**4-Hydroxycinnamic acid**

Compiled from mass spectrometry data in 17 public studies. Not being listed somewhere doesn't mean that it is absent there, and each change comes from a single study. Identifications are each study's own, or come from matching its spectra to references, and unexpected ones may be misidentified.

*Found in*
blood plasma (Mus musculus); 4 studies
feces (Homo sapiens); 2 studies
cecal contents (Mus musculus); 2 studies
blood serum (Mus musculus); 2 studies
edible part (Allium cepa); 1 study
edible part (Capsicum annuum); 1 study
edible part (Fragaria x ananassa); 1 study
edible part (Glycine max); 1 study
edible part (Lactuca sativa); 1 study
edible part (Malus domestica); 1 study
cecal contents (Mus musculus with Clostridioides difficile); 1 study
feces (Mus musculus); 1 study
blood plasma (Mus musculus with Plasmodium chabaudi); 1 study
cecum (Mus musculus with Escherichia coli); 1 study
cecum (Mus musculus); 1 study
colon contents (Mus musculus); 1 study
edible part (Ocimum basilicum); 1 study
edible part (Olea europaea); 1 study
rumen fluid (Ovis aries); 1 study
edible part (Phaseolus vulgaris); 1 study
fruit (Phoenix dactylifera); 1 study
edible part (Pyrus communis); 1 study
blood plasma (Rattus norvegicus); 1 study
edible part (Solanum lycopersicum); 1 study
edible part (Solanum tuberosum); 1 study
edible part (Spinacia oleracea); 1 study
seed (Vigna unguiculata); 1 study
edible part (Zea mays); 1 study
feces (microbial community with Homo sapiens); 1 study

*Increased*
young (8-12 weeks) vs adult (24-28 weeks), both on chow diet, in blood plasma of male C57BL/6 mice: 13x (n=10)

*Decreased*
30 h after C. difficile challenge vs before challenge, in cecal content of cefoperazone-treated adult C57BL/6 mice: 1.9x (n=7)